**Poglut2, Protein O-glucosyltransferase 2 in Rattus norvegicus [B5DFA5]**

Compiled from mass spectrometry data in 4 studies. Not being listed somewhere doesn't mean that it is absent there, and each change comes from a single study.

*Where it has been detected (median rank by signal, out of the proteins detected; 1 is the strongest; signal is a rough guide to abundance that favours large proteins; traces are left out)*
• RCS cells: #1700 of 3400 (1 study)
• bone marrow mesenchymal stromal cells: #3100 of 7300 (1 study)
• heart primordium: #3200 of 7200 (1 study)
• primitive heart tube: #3500 of 7100 (1 study)
• INS-1E cells: #4200 of 10000 (1 study)

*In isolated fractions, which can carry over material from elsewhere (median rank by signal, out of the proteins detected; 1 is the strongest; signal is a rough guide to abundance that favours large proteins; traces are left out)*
• INS-1E cells, membranes: #2600 of 9300 (1 study)

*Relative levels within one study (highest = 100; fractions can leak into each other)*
• fractions of INS-1E cells: membranes 100, whole 52, nucleus 34

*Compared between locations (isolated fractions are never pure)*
• membrane fraction vs total lysate — Rattus norvegicus INS-1E cells — 1.6x higher (n=3)
• nucleus vs total lysate — Rattus norvegicus INS-1E cells — 1.6x lower (n=3)